== Probable cysteine synthase (ytkP) in Bacillus subtilis ==

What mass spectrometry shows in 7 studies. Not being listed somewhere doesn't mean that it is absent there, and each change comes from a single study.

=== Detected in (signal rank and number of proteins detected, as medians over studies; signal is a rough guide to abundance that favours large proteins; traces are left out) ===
• cultured cells | #630 of 1700 (6 studies, 550 to 800)
• pellicle biofilm | #960 of 2500 (1 study)

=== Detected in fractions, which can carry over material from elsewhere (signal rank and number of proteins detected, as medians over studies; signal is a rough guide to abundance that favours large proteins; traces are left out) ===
• cultured cells, soluble fraction | #370 of 1700 (1 study)

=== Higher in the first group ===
• Bacillus subtilis PY79 wild-type cells; 3% ethanol (60 min) vs untreated: 1.5-fold (n=3)
• Bacillus subtilis PY79 cells with clean deletion of rsbRA-rsbS and all other stressosome components; 3% ethanol (60 min) vs untreated, in stressosome deletion strain: 1.7-fold (n=3)
• pellicle biofilm of Bacillus subtilis NCIB 3610; 20 h vs 8 h of biofilm growth: 2.5-fold (n=3)
• pellicle biofilm of Bacillus subtilis NCIB 3610; 32 h vs 8 h of biofilm growth: 2.3-fold (n=3)

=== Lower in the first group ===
• Bacillus subtilis strain 168 (KM0) cells grown in mineral salt medium; 75 g/L surfactin (10 min) vs untreated: 1.6-fold (n=3)